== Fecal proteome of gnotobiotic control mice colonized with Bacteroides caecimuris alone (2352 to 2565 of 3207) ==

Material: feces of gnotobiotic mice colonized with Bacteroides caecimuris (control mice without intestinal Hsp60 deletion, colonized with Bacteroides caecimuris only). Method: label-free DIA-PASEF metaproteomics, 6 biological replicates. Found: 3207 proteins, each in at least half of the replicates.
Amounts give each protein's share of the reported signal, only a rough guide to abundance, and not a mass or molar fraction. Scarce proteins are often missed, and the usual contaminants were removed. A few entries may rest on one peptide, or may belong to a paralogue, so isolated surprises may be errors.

A4V03_04120 (Filamentation induced by cAMP protein fic) [A0A1C7GZU3] from Bacteroides caecimuris: 23 ppm; Lipa (Lysosomal acid lipase/cholesteryl ester hydrolase) [Q9Z0M5] from Mus musculus: 23 ppm, detected in 4 of 6; Rab14 (Ras-related protein Rab-14) [Q91V41] from Mus musculus: 23 ppm, detected in 5 of 6; Rps18 (Small ribosomal subunit protein uS13) [P62270] from Mus musculus: 23 ppm, detected in 5 of 6; A4V03_06985 (Lipoprotein) [A0A1C7H0M8] from Bacteroides caecimuris: 23 ppm, detected in 4 of 6; pth (Peptidyl-tRNA hydrolase) [A0A1C7H6Q4] from Bacteroides caecimuris: 23 ppm, detected in 3 of 6; Pdcd6 (Programmed cell death protein 6) [P12815] from Mus musculus: 23 ppm; Myo9b (Unconventional myosin-IXb) [Q9QY06] from Mus musculus: 23 ppm, detected in 3 of 6; Ghitm (Growth hormone-inducible transmembrane protein) [Q91VC9] from Mus musculus: 23 ppm, detected in 5 of 6; A4V03_14195 (Glycosyl hydrolase) [A0A1C7H3Q1] from Bacteroides caecimuris: 23 ppm, detected in 5 of 6; Cpt1a (Carnitine O-palmitoyltransferase 1, liver isoform) [P97742] from Mus musculus: 23 ppm, detected in 5 of 6.
A4V03_10765 (RNA polymerase subunit sigma-70) [A0A1C7H094] from Bacteroides caecimuris: 23 ppm, detected in 3 of 6; A4V03_19685 (Arylsulfatase) [A0A1C7H4R8] from Bacteroides caecimuris: 23 ppm, detected in 4 of 6; A4V03_06705 (4Fe-4S dicluster domain-containing protein) [A0A1C7H598] from Bacteroides caecimuris: 23 ppm; A4V03_19155 (Helicase) [A0A1C7H4C8] from Bacteroides caecimuris: 23 ppm, detected in 4 of 6; A4V03_02905 (Transmembrane protein) [A0A1C7GWD2] from Bacteroides caecimuris: 23 ppm, detected in 4 of 6; Adgb (Androglobin) [G3UZ78] from Mus musculus: 23 ppm, detected in 4 of 6; A4V03_09970 (CapA family protein) [A0A1C7H230] from Bacteroides caecimuris: 23 ppm, detected in 3 of 6; A4V03_01005 (Bacterial surface antigen (D15) domain-containing protein) [A0A1C7GX08] from Bacteroides caecimuris: 23 ppm, detected in 4 of 6; tdk (Thymidine kinase) [A0A1C7H460] from Bacteroides caecimuris: 23 ppm, detected in 4 of 6; A4V03_17665 (Glycosyl transferase) [A0A1C7H5B8] from Bacteroides caecimuris: 23 ppm; A4V03_18780 (DEAD-box ATP-dependent RNA helicase RhpA) [A0A1C7H480] from Bacteroides caecimuris: 23 ppm, detected in 5 of 6.
Cbr1 (Carbonyl reductase [NADPH] 1) [P48758] from Mus musculus: 23 ppm, detected in 5 of 6; A4V03_08280 (DUF490 domain-containing protein) [A0A1C7H191] from Bacteroides caecimuris: 23 ppm; A4V03_20085 (RagB/SusD family nutrient uptake outer membrane protein) [A0A1C7H7N7] from Bacteroides caecimuris: 23 ppm, detected in 4 of 6; A4V03_19645 (Glycerol acyltransferase) [A0A1C7H6A6] from Bacteroides caecimuris: 23 ppm, detected in 5 of 6; A4V03_12865 (Sulfatase) [A0A1C7H1A6] from Bacteroides caecimuris: 22 ppm, detected in 4 of 6; A4V03_12835 (DNA alkylation repair protein) [A0A1C7H0F9] from Bacteroides caecimuris: 22 ppm, detected in 4 of 6; A4V03_18540 (Polysaccharide deacetylase family protein) [A0A1C7H3W2] from Bacteroides caecimuris: 22 ppm; Gm2a (Ganglioside GM2 activator) [Q60648] from Mus musculus: 22 ppm, detected in 5 of 6; Mapk1/Mapk3 (Mitogen-activated protein kinase 1) [P63085] from Mus musculus: 22 ppm; kdsB (3-deoxy-manno-octulosonate cytidylyltransferase) [A0A1C7H1K6] from Bacteroides caecimuris: 22 ppm, detected in 4 of 6; Capns1 (Calpain small subunit 1) [O88456] from Mus musculus: 22 ppm, detected in 5 of 6.
Tubb6 (Tubulin beta-6 chain) [Q922F4] from Mus musculus: 22 ppm, detected in 3 of 6; Ang4 (Angiogenin-4) [Q3TMQ6] from Mus musculus: 22 ppm, detected in 4 of 6; Gdi1/Gdi2 (Rab GDP dissociation inhibitor alpha) [P50396] from Mus musculus: 22 ppm, detected in 4 of 6; A4V03_00990 (Multidrug-efflux transporter) [A0A1C7GUU0] from Bacteroides caecimuris: 22 ppm, detected in 5 of 6; Gna13 (Guanine nucleotide-binding protein subunit alpha-13) [P27601] from Mus musculus: 22 ppm, detected in 4 of 6; Rala (Ras-related protein Ral-A) [P63321] from Mus musculus: 22 ppm, detected in 5 of 6; P01806 (Ig heavy chain V region 441) from Mus musculus: 22 ppm, detected in 3 of 6; Pura (Transcriptional activator protein Pur-alpha) [P42669] from Mus musculus: 22 ppm, detected in 5 of 6; A4V03_09945 (Glycosyl transferase) [A0A1C7GZS5] from Bacteroides caecimuris: 22 ppm, detected in 4 of 6; A4V03_04290 (DUF4199 domain-containing protein) [A0A1C7GYP2] from Bacteroides caecimuris: 22 ppm, detected in 4 of 6; Ighm (Immunoglobulin heavy constant mu) [P01872] from Mus musculus: 22 ppm, detected in 5 of 6.
A4V03_00545 (Glycerophosphodiester phosphodiesterase) [A0A1C7H6J1] from Bacteroides caecimuris: 22 ppm, detected in 5 of 6; A4V03_15540 (ABC transporter ATP-binding protein) [A0A1C7H4M5] from Bacteroides caecimuris: 22 ppm, detected in 4 of 6; P03987 (Ig gamma-3 chain C region) from Mus musculus: 22 ppm, detected in 3 of 6; A4V03_02985 (Cell envelope biogenesis protein LolA) [A0A1C7GXY5] from Bacteroides caecimuris: 22 ppm, detected in 4 of 6; A4V03_17455 (SusC/RagA family protein) [A0A1C7H5F1] from Bacteroides caecimuris: 22 ppm, detected in 5 of 6; A4V03_15140 (Uncharacterized protein) [A0A1C7H2D9] from Bacteroides caecimuris: 22 ppm, detected in 5 of 6; Asah1 (Acid ceramidase) [Q9WV54] from Mus musculus: 22 ppm, detected in 5 of 6; Ptgr2 (Prostaglandin reductase 2) [Q8VDQ1] from Mus musculus: 22 ppm, detected in 5 of 6; A4V03_11735 (Hydrolase) [A0A1C7H2H7] from Bacteroides caecimuris: 22 ppm, detected in 5 of 6; A4V03_11760 (SAM-dependent methyltransferase) [A0A1C7H2H8] from Bacteroides caecimuris: 22 ppm, detected in 3 of 6; Cp (Ceruloplasmin) [Q61147] from Mus musculus: 22 ppm, detected in 5 of 6.
A4V03_14900 (Fimbrillin family protein) [A0A1C7H1Y7] from Bacteroides caecimuris: 22 ppm, detected in 5 of 6; gmk (Guanylate kinase) [A0A1C7H3L2] from Bacteroides caecimuris: 22 ppm, detected in 4 of 6; A4V03_17945 (Glycosyl hydrolase family 31) [A0A1C7H7Z0] from Bacteroides caecimuris: 22 ppm, detected in 5 of 6; Insrr (Insulin receptor-related protein) [Q9WTL4] from Mus musculus: 22 ppm, detected in 3 of 6; A4V03_20825 (Uncharacterized protein) [A0A1V0QDA9] from Bacteroides caecimuris: 22 ppm, detected in 5 of 6; Tufm (Elongation factor Tu, mitochondrial) [Q8BFR5] from Mus musculus: 22 ppm; A4V03_06570 (histidine kinase) [A0A1C7H0A9] from Bacteroides caecimuris: 22 ppm, detected in 5 of 6; pgl (6-phosphogluconolactonase) [A0A1C7GYK8] from Bacteroides caecimuris: 21 ppm, detected in 4 of 6; A4V03_13065 (DUF4290 domain-containing protein) [A0A1C7H179] from Bacteroides caecimuris: 21 ppm, detected in 3 of 6; A4V03_15895 (Uncharacterized protein) [A0A1C7H2S2] from Bacteroides caecimuris: 21 ppm, detected in 4 of 6; Pgm2 (Phosphopentomutase) [Q7TSV4] from Mus musculus: 21 ppm, detected in 5 of 6.
Npas2 (Neuronal PAS domain-containing protein 2) [P97460] from Mus musculus: 21 ppm, detected in 5 of 6; trpC (Indole-3-glycerol phosphate synthase) [A0A1C7H064] from Bacteroides caecimuris: 21 ppm, detected in 5 of 6; Apcs (Serum amyloid P-component) [P12246] from Mus musculus: 21 ppm, detected in 5 of 6; A4V03_12790 ([FeFe] hydrogenase H-cluster maturation GTPase HydF) [A0A1C7H3E7] from Bacteroides caecimuris: 21 ppm, detected in 4 of 6; Tubb4b (Tubulin beta-4B chain) [P68372] from Mus musculus: 21 ppm; A4V03_19735 (Phospholipase) [A0A1C7H5S4] from Bacteroides caecimuris: 21 ppm, detected in 4 of 6; A4V03_19325 (Calcineurin-like phosphoesterase domain-containing protein) [A0A1C7H3H1] from Bacteroides caecimuris: 21 ppm, detected in 5 of 6; Gpx6 (Glutathione peroxidase 6) [Q91WR8] from Mus musculus: 21 ppm, detected in 5 of 6; A4V03_08820 (DUF4296 domain-containing protein) [A0A1C7GZG7] from Bacteroides caecimuris: 21 ppm, detected in 5 of 6; A4V03_03940 (Multidrug-efflux transporter) [A0A1C7GYI0] from Bacteroides caecimuris: 21 ppm; A4V03_04430 (Uncharacterized protein) [A0A1C7H4U6] from Bacteroides caecimuris: 21 ppm, detected in 4 of 6.
Celsr3 (Cadherin EGF LAG seven-pass G-type receptor 3) [Q91ZI0] from Mus musculus: 21 ppm, detected in 5 of 6; Rpl10 (Large ribosomal subunit protein uL16) [Q6ZWV3] from Mus musculus: 21 ppm, detected in 3 of 6; A4V03_10945 (Mannosyltransferase) [A0A1C7H895] from Bacteroides caecimuris: 21 ppm, detected in 4 of 6; Psmb9 (Proteasome subunit beta type-9) [P28076] from Mus musculus: 21 ppm, detected in 5 of 6; Tmc5 (Transmembrane channel-like protein 5) [Q32NZ6] from Mus musculus: 21 ppm; A4V03_00385 (ABC transporter ATP-binding protein) [A0A1C7GUJ9] from Bacteroides caecimuris: 21 ppm; A4V03_02665 (YitT family protein) [A0A1C7GW80] from Bacteroides caecimuris: 21 ppm, detected in 4 of 6; Inppl1 (Phosphatidylinositol 3,4,5-trisphosphate 5-phosphatase 2) [Q6P549] from Mus musculus: 21 ppm, detected in 5 of 6; A4V03_00075 (Glycoside hydrolase) [A0A1C7GV49] from Bacteroides caecimuris: 21 ppm, detected in 5 of 6; Cd151 (CD151 antigen) [O35566] from Mus musculus: 21 ppm, detected in 4 of 6; Ndufb3 (NADH dehydrogenase [ubiquinone] 1 beta subcomplex subunit 3) [Q9CQZ6] from Mus musculus: 21 ppm, detected in 5 of 6.
A4V03_15210 (RloB domain-containing protein) [A0A1C7H2F7] from Bacteroides caecimuris: 21 ppm, detected in 5 of 6; Rpl7 (Large ribosomal subunit protein uL30) [P14148] from Mus musculus: 21 ppm; A4V03_01815 (16S rRNA (Guanine(966)-N(2))-methyltransferase RsmD) [A0A1C7GXE1] from Bacteroides caecimuris: 21 ppm; A4V03_13995 (Winged helix DNA-binding domain-containing protein) [A0A1C7H3Z7] from Bacteroides caecimuris: 21 ppm, detected in 4 of 6; A4V03_10025 (Multidrug-efflux transporter) [A0A1C7H1H0] from Bacteroides caecimuris: 21 ppm, detected in 5 of 6; A4V03_15595 (Anticodon nuclease) [A0A1C7H4N5] from Bacteroides caecimuris: 21 ppm, detected in 3 of 6; A4V03_07095 (Replication-associated recombination protein A) [A0A1C7H0P7] from Bacteroides caecimuris: 21 ppm, detected in 5 of 6; A4V03_00135 (N-acylglucosamine 2-epimerase) [A0A1C7GV18] from Bacteroides caecimuris: 20 ppm, detected in 5 of 6; A4V03_02920 (Lipid kinase) [A0A1C7GVQ4] from Bacteroides caecimuris: 20 ppm, detected in 5 of 6; queC (7-cyano-7-deazaguanine synthase) [A0A1C7H2G8] from Bacteroides caecimuris: 20 ppm, detected in 4 of 6; A4V03_14965 (FecR family protein) [A0A1C7H4G0] from Bacteroides caecimuris: 20 ppm, detected in 3 of 6.
A4V03_12985 (N-acetylmuramoyl-L-alanine amidase) [A0A1C7H7H0] from Bacteroides caecimuris: 20 ppm, detected in 5 of 6; A4V03_01490 (Uncharacterized protein) [A0A1C7GVN3] from Bacteroides caecimuris: 20 ppm, detected in 4 of 6; A4V03_11850 (Uncharacterized protein) [A0A1C7H0J3] from Bacteroides caecimuris: 20 ppm; Kdelr1/Kdelr2 (ER lumen protein-retaining receptor 1) [Q99JH8] from Mus musculus: 20 ppm, detected in 4 of 6; ispH (4-hydroxy-3-methylbut-2-enyl diphosphate reductase) [A0A1C7H3Q7] from Bacteroides caecimuris: 20 ppm, detected in 5 of 6; nadK (NAD kinase) [A0A1C7GVU6] from Bacteroides caecimuris: 20 ppm, detected in 4 of 6; Me2 (NAD-dependent malic enzyme, mitochondrial) [Q99KE1] from Mus musculus: 20 ppm, detected in 4 of 6; A4V03_09130 (PorT family protein) [A0A1C7H1N3] from Bacteroides caecimuris: 20 ppm, detected in 4 of 6; Nynrin (Protein NYNRIN) [Q5DTZ0] from Mus musculus: 20 ppm, detected in 5 of 6; A4V03_07215 (Helicase) [A0A1C7GYM2] from Bacteroides caecimuris: 20 ppm, detected in 3 of 6; A4V03_11445 (Transglutaminase domain-containing protein) [A0A1C7H0D4] from Bacteroides caecimuris: 20 ppm, detected in 5 of 6.
Synpo2 (Synaptopodin-2) [Q91YE8] from Mus musculus: 20 ppm, detected in 4 of 6; A4V03_01410 (2-hydroxyhepta-2,4-diene-1,7-dioate isomerase) [A0A1C7GVY1] from Bacteroides caecimuris: 20 ppm, detected in 5 of 6; Hspa1a (Heat shock 70 kDa protein 1A) [Q61696] from Mus musculus: 20 ppm, detected in 5 of 6; A4V03_09835 (RseC/MucC family positive regulator of sigma(E)) [A0A1C7GZQ9] from Bacteroides caecimuris: 20 ppm, detected in 5 of 6; A4V03_00510 (Phosphatidylglycerol lysyltransferase C-terminal domain-containing protein) [A0A1C7H4Z6] from Bacteroides caecimuris: 20 ppm, detected in 4 of 6; A4V03_10870 (DedA family protein) [A0A1C7H2I2] from Bacteroides caecimuris: 20 ppm; FRRS1 (Ferric-chelate reductase 1) [Q8K385] from Mus musculus: 20 ppm, detected in 5 of 6; A4V03_18730 (TIGR00341 family protein) [A0A1C7H6K1] from Bacteroides caecimuris: 20 ppm, detected in 5 of 6; A4V03_19020 (beta-mannosidase) [A0A1C7H4A1] from Bacteroides caecimuris: 20 ppm, detected in 4 of 6; A4V03_07390 (UPF0301 protein A4V03_07390) [A0A1C7H4Y1] from Bacteroides caecimuris: 20 ppm, detected in 3 of 6; Lgals8 (Galectin-8) [Q9JL15] from Mus musculus: 20 ppm, detected in 4 of 6.
murB (UDP-N-acetylenolpyruvoylglucosamine reductase) [A0A1C7H0E2] from Bacteroides caecimuris: 20 ppm, detected in 5 of 6; A4V03_06375 (ABC transporter ATP-binding protein) [A0A1C7GZS7] from Bacteroides caecimuris: 20 ppm; Eef1g (Elongation factor 1-gamma) [Q9D8N0] from Mus musculus: 20 ppm, detected in 5 of 6; Cfap52 (Cilia- and flagella-associated protein 52) [Q5F201] from Mus musculus: 20 ppm, detected in 5 of 6; dnaA (Chromosomal replication initiator protein DnaA) [A0A1C7H4Q7] from Bacteroides caecimuris: 20 ppm, detected in 5 of 6; A4V03_04025 (Chromosome segregation protein SMC) [A0A1C7GWX5] from Bacteroides caecimuris: 20 ppm, detected in 4 of 6; A4V03_18840 (Transmembrane protein) [A0A1C7H383] from Bacteroides caecimuris: 20 ppm, detected in 4 of 6; A4V03_16070 (Membrane-bound O-acyltransferase family protein) [A0A1C7H780] from Bacteroides caecimuris: 19 ppm, detected in 4 of 6; Rps25 (Small ribosomal subunit protein eS25) [P62852] from Mus musculus: 19 ppm, detected in 5 of 6; Snrpd3 (Small nuclear ribonucleoprotein Sm D3) [P62320] from Mus musculus: 19 ppm; Tmed2 (Transmembrane emp24 domain-containing protein 2) [Q9R0Q3] from Mus musculus: 19 ppm, detected in 5 of 6.
Dnase2 (Deoxyribonuclease-2-alpha) [P56542] from Mus musculus: 19 ppm, detected in 5 of 6; Sec61a2 (Protein transport protein Sec61 subunit alpha isoform 2) [Q9JLR1] from Mus musculus: 19 ppm, detected in 5 of 6; Pgd (6-phosphogluconate dehydrogenase, decarboxylating) [Q9DCD0] from Mus musculus: 19 ppm, detected in 5 of 6; A4V03_02580 (TPM domain-containing protein) [A0A1C7GVJ4] from Bacteroides caecimuris: 19 ppm, detected in 4 of 6; A4V03_04365 (Sodium:proton antiporter) [A0A1C7GX31] from Bacteroides caecimuris: 19 ppm, detected in 3 of 6; A4V03_13595 (histidine kinase) [A0A1C7H4L7] from Bacteroides caecimuris: 19 ppm, detected in 4 of 6; Acly (ATP-citrate synthase) [Q91V92] from Mus musculus: 19 ppm; A4V03_18810 (Hydrolase) [A0A1C7H411] from Bacteroides caecimuris: 19 ppm, detected in 4 of 6; A4V03_05590 (isochorismate synthase) [A0A1C7GZV8] from Bacteroides caecimuris: 19 ppm, detected in 4 of 6; A4V03_19925 (Thioredoxin domain-containing protein) [A0A1C7H4K2] from Bacteroides caecimuris: 19 ppm, detected in 4 of 6; A4V03_14825 (Anti-sigma factor) [A0A1C7H2B0] from Bacteroides caecimuris: 19 ppm, detected in 4 of 6.
Imp4 (U3 small nucleolar ribonucleoprotein protein IMP4) [Q8VHZ7] from Mus musculus: 19 ppm, detected in 3 of 6; A4V03_01315 (DUF2339 domain-containing protein) [A0A1C7GVL2] from Bacteroides caecimuris: 19 ppm, detected in 4 of 6; cobB (NAD-dependent protein deacylase) [A0A1C7H5I0] from Bacteroides caecimuris: 19 ppm, detected in 4 of 6; Copb2 (Coatomer subunit beta') [O55029] from Mus musculus: 19 ppm, detected in 4 of 6; Rps19 (Small ribosomal subunit protein eS19) [Q9CZX8] from Mus musculus: 19 ppm, detected in 4 of 6; Thbs1 (Thrombospondin-1) [P35441] from Mus musculus: 19 ppm, detected in 5 of 6; Ctnnb1/Jup (Catenin beta-1) [Q02248] from Mus musculus: 19 ppm; H2-Ab1 (H-2 class II histocompatibility antigen, A beta chain) [P14483] from Mus musculus: 19 ppm, detected in 3 of 6; A4V03_09705 (Hsp70 family protein) [A0A1C7H203] from Bacteroides caecimuris: 19 ppm, detected in 3 of 6; Rpn1 (Dolichyl-diphosphooligosaccharide--protein glycosyltransferase subunit 1) [Q91YQ5] from Mus musculus: 19 ppm; Lgals2 (Galectin-2) [Q9CQW5] from Mus musculus: 19 ppm, detected in 5 of 6.
nuoH (NADH-quinone oxidoreductase subunit H) [A0A1C7GXI1] from Bacteroides caecimuris: 19 ppm; A4V03_15535 (ABC transporter permease) [A0A1C7H4F2] from Bacteroides caecimuris: 19 ppm, detected in 4 of 6; A4V03_12785 ([FeFe] hydrogenase H-cluster radical SAM maturase HydG) [A0A1C7H1B6] from Bacteroides caecimuris: 19 ppm, detected in 5 of 6; Iqgap1 (Ras GTPase-activating-like protein IQGAP1) [Q9JKF1] from Mus musculus: 19 ppm, detected in 5 of 6; Rpl30 (Large ribosomal subunit protein eL30) [P62889] from Mus musculus: 19 ppm, detected in 5 of 6; Ganab (Neutral alpha-glucosidase AB) [Q8BHN3] from Mus musculus: 19 ppm, detected in 5 of 6; Adipoq (Adiponectin) [Q60994] from Mus musculus: 19 ppm, detected in 5 of 6; A4V03_02830 (Uncharacterized protein) [A0A1C7GYG8] from Bacteroides caecimuris: 19 ppm, detected in 4 of 6; Rpl11 (Large ribosomal subunit protein uL5) [Q9CXW4] from Mus musculus: 18 ppm, detected in 5 of 6; A4V03_01645 (Uncharacterized protein) [A0A1C7GXB2] from Bacteroides caecimuris: 18 ppm, detected in 4 of 6; A4V03_11890 (XRE family transcriptional regulator) [A0A1C7H2K5] from Bacteroides caecimuris: 18 ppm, detected in 4 of 6.
nuoN (NADH-quinone oxidoreductase subunit N) [A0A1C7GXN8] from Bacteroides caecimuris: 18 ppm, detected in 5 of 6; A4V03_11435 (ABC transporter) [A0A1C7H2C3] from Bacteroides caecimuris: 18 ppm, detected in 5 of 6; A4V03_17530 (Phospholipase) [A0A1C7H3J0] from Bacteroides caecimuris: 18 ppm, detected in 4 of 6; A4V03_13915 (MarR family transcriptional regulator) [A0A1C7H1M2] from Bacteroides caecimuris: 18 ppm, detected in 4 of 6; Plcb3 (1-phosphatidylinositol 4,5-bisphosphate phosphodiesterase beta-3) [P51432] from Mus musculus: 18 ppm, detected in 5 of 6; Itm2b (Integral membrane protein 2B) [O89051] from Mus musculus: 18 ppm, detected in 5 of 6; Arcn1 (Coatomer subunit delta) [Q5XJY5] from Mus musculus: 18 ppm, detected in 5 of 6; A4V03_16875 (DNA-binding protein) [A0A1C7H4W9] from Bacteroides caecimuris: 18 ppm, detected in 4 of 6; Col1a1 (Collagen alpha-1(I) chain) [P11087] from Mus musculus: 18 ppm, detected in 4 of 6; lipB (Octanoyltransferase) [A0A1C7H0S9] from Bacteroides caecimuris: 18 ppm, detected in 4 of 6; Fras1 (Extracellular matrix organizing protein FRAS1) [Q80T14] from Mus musculus: 18 ppm, detected in 3 of 6.
Tmem160 (Transmembrane protein 160) [Q9D938] from Mus musculus: 18 ppm, detected in 4 of 6; Cltc (Clathrin heavy chain 1) [Q68FD5] from Mus musculus: 18 ppm; A4V03_19700 (AAA family ATPase) [A0A1C7H7J1] from Bacteroides caecimuris: 18 ppm, detected in 3 of 6; A4V03_02825 (Uncharacterized protein) [A0A1C7GXV2] from Bacteroides caecimuris: 18 ppm, detected in 3 of 6; mreC (Cell shape-determining protein MreC) [A0A1C7GVH0] from Bacteroides caecimuris: 18 ppm, detected in 4 of 6; Rps14 (Small ribosomal subunit protein uS11) [P62264] from Mus musculus: 18 ppm, detected in 5 of 6; Rps4x (Small ribosomal subunit protein eS4) [P62702] from Mus musculus: 18 ppm, detected in 3 of 6; Nefl (Neurofilament light polypeptide) [P08551] from Mus musculus: 18 ppm; Snrpd2 (Small nuclear ribonucleoprotein Sm D2) [P62317] from Mus musculus: 18 ppm, detected in 5 of 6; Psmc5 (26S proteasome regulatory subunit 8) [P62196] from Mus musculus: 18 ppm, detected in 4 of 6; Cpne1 (Copine-1) [Q8C166] from Mus musculus: 18 ppm, detected in 5 of 6.
A4V03_04305 (DNA-binding protein) [A0A1C7GX41] from Bacteroides caecimuris: 18 ppm, detected in 4 of 6; A4V03_12050 (Ferrous iron transport protein B) [A0A1C7H3T2] from Bacteroides caecimuris: 18 ppm, detected in 4 of 6; A4V03_04760 (Potassium transporter) [A0A1C7H6Q9] from Bacteroides caecimuris: 18 ppm, detected in 5 of 6; A4V03_14955 (alpha-galactosidase) [A0A1C7H4H2] from Bacteroides caecimuris: 18 ppm, detected in 3 of 6; A4V03_13855 (Acetyltransferase) [A0A1C7H1H6] from Bacteroides caecimuris: 18 ppm, detected in 4 of 6; Sdhc (Succinate dehydrogenase cytochrome b560 subunit, mitochondrial) [Q9CZB0] from Mus musculus: 18 ppm, detected in 4 of 6; Cd177 (CD177 antigen) [Q8R2S8] from Mus musculus: 18 ppm, detected in 5 of 6; Rpl18 (Large ribosomal subunit protein eL18) [P35980] from Mus musculus: 18 ppm, detected in 5 of 6; A4V03_17390 (Methyltransferase) [A0A1C7H3I4] from Bacteroides caecimuris: 18 ppm, detected in 4 of 6; P01787 (Ig heavy chain V regions TEPC 15/S107/HPCM1/HPCM2/HPCM3) from Mus musculus: 18 ppm, detected in 4 of 6; A4V03_15620 (Transcriptional repressor) [A0A1C7H4C9] from Bacteroides caecimuris: 18 ppm, detected in 3 of 6.
A4V03_06260 (Uncharacterized protein) [A0A1C7GXW8] from Bacteroides caecimuris: 18 ppm, detected in 3 of 6; A4V03_09220 (GNAT family N-acetyltransferase) [A0A1C7GZN8] from Bacteroides caecimuris: 18 ppm, detected in 4 of 6; Tm9sf3 (Transmembrane 9 superfamily member 3) [Q9ET30] from Mus musculus: 18 ppm, detected in 4 of 6; A4V03_10830 (Uncharacterized protein) [A0A1C7H0A4] from Bacteroides caecimuris: 17 ppm, detected in 5 of 6; P01819 (Ig heavy chain V region MOPC 141) from Mus musculus: 17 ppm, detected in 5 of 6; Capza2 (F-actin-capping protein subunit alpha-2) [P47754] from Mus musculus: 17 ppm; Pter (N-acetyltaurine hydrolase) [Q60866] from Mus musculus: 17 ppm, detected in 5 of 6; Serpinb11 (Serpin B11) [Q9CQV3] from Mus musculus: 17 ppm; A4V03_01885 (M23 family metallopeptidase) [A0A1C7GW05] from Bacteroides caecimuris: 17 ppm, detected in 5 of 6; A4V03_11355 (RagB/SusD family nutrient uptake outer membrane protein) [A0A1C7H0E8] from Bacteroides caecimuris: 17 ppm, detected in 3 of 6; A4V03_18910 (Chondroitinase) [A0A1C7H675] from Bacteroides caecimuris: 17 ppm, detected in 4 of 6.
A4V03_10105 (Lipase) [A0A1C7GZV5] from Bacteroides caecimuris: 17 ppm, detected in 5 of 6; A4V03_19795 (Macroglobulin domain-containing protein) [A0A1C7H4J4] from Bacteroides caecimuris: 17 ppm, detected in 5 of 6; A4V03_18225 (PKD-like family protein) [A0A1C7H6R7] from Bacteroides caecimuris: 17 ppm; Syt7 (Synaptotagmin-7) [Q9R0N7] from Mus musculus: 17 ppm, detected in 4 of 6; Mlec (Malectin) [Q6ZQI3] from Mus musculus: 17 ppm, detected in 4 of 6.